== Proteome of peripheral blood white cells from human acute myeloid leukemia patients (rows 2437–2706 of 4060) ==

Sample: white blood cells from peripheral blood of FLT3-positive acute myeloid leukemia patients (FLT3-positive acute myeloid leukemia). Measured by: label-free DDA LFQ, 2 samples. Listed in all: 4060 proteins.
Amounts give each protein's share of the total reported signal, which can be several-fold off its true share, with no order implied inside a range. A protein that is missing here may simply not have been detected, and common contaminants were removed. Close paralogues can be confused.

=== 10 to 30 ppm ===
  AAMDC
  ABCB7
  ACOX1
  ACYP1
  AGFG1
  AKAP8L
  ANAPC5
  ANKRD28
  ANXA3
  ARHGAP9
  ARL1
  ARL3
  ARSB
  ASPSCR1
  ATP5MJ
  ATP6V1D
  AVEN
  BABAM1
  BABAM2
  BCL7C
  BST2
  CALCOCO2
  CAMK2G
  CARD19
  CARD8
  CASP10
  CCDC51
  CCDC93
  CCNT1
  CDC73
  CDK9
  CDS2
  CFDP1
  CHMP4B
  CHP1
  CLASP2
  CLPB
  CLUH
  CMC2
  CMTR1
  COA7
  COASY
  COMMD5
  COX17
  COX7A2L
  CROCC
  CRYZL1
  CSNK2B
  CSTF3
  CTDP1
  CTPS1
  CUL4A
  CWC15
  CYBC1
  DCAF13
  DHRS1
  DHRS4/DHRS4L1
  DHX38
  DIMT1
  DLGAP4
  DMAC2L
  DMD
  DOK3
  DYNLT1
  DYSF
  EIF2AK2
  EIF2B2
  EIF4E2
  ELOB
  EML2
  ENPP4
  EPB41L2
  ERCC2
  EXOC5
  EXOC6
  EXOSC4
  FAM20B
  FDFT1
  FDXR
  FGD3
  FHL3
  FLI1
  FRG1
  FTSJ3
  GABPA
  GAK
  GATD1
  GCLM
  GEMIN5
  GIGYF2
  GK/GK3
  GMIP
  GMPPA
  GNPNAT1
  GOLIM4
  GOLM2
  GP1BA
  GPAA1
  GUCY1A1
  GUSB
  HEBP1
  HERC4
  HP
  HPF1
  HSD17B8
  IGHG4/IGHG2
  IKBKB
  INTS9
  IRAK4
  ISY1
  ITGA4
  IWS1
  L2HGDH
  LDAH
  LHPP
  LIPA
  LMO2
  LNPK
  LUC7L
  LZTFL1
  MAP2K6
  MCU
  MDN1
  MEPCE
  MICAL1
  MIOS
  MLLT1
  MLST8
  MMRN1
  MORF4L1
  MPDU1
  MPHOSPH8
  MRC1
  MRPL3
  MRPL43
  MRPS16
  MRPS18B
  MRPS31
  MRPS7
  MSRB3
  NADSYN1
  NAGA
  NCOR1
  NDUFB3
  NDUFS6
  NFATC2
  NFYC
  NMI
  NOB1
  NOP9
  NPEPL1
  NPTN
  NQO2
  NUFIP2
  OAT
  ORMDL1/ORMDL2
  PAXX
  PBX3
  PDHX
  PDLIM7
  PDXDC1
  PHC2
  PHF3
  PIK3R1
  PLA2G4A
  POLD2
  POLR2E
  PON2
  POR
  PPIL4
  PPIP5K2
  PPP1R2/PPP1R2B
  PPP5C
  PPWD1
  PSMG1
  PSPH
  PSTPIP2
  PTDSS1
  PUS7
  PXN
  PYCR2
  RAB27B
  RABEP2
  RASAL3
  RBM4B
  RDH13
  RIOX2
  RNASEH2C
  RNF7
  ROCK2
  RPRD1A
  RPS6KA4
  RSBN1
  SAFB2
  SAMSN1
  SAP30
  SBDS
  SCAF4
  SDE2
  SDHC
  SEC61B
  SELENOO
  SEPTIN1
  SETMAR
  SGPL1
  SIKE1
  SKIC2
  SLC2A3/SLC2A14
  SMAD2/SMAD3
  SMAD4
  SMARCAD1
  SMARCD1
  SMC5
  SNF8
  SNRPE
  SP100
  SPAG9
  SPART
  SPG21
  SPOUT1
  SPRYD4
  SRGAP2/SRGAP2B/SRGAP2C/…
  SRP19
  STAU2
  STX12
  SYNE1
  SYTL1
  TAF6
  TAP1
  TAP2
  TEX264
  TGFB1
  THAP11
  TMEM126A
  TMEM165
  TNPO3
  TNS3
  TOMM34
  TPMT
  TRANK1
  TRIM24
  TRMT6
  TSR1
  TUBGCP3
  UBE4A
  UNC119B
  UQCC1
  UQCC4
  USF2
  USP24
  USP4
  UTP18
  VAV3
  VPS18
  VPS26C
  VPS45
  WASF2
  WDR18
  WDR70
  WDR75
  WDR77
  YBX3
  YTHDC1
  YTHDF3
  ZMIZ1
  ZMYM2
  ZMYND11
  ZMYND8
  ZNF428
  ZPR1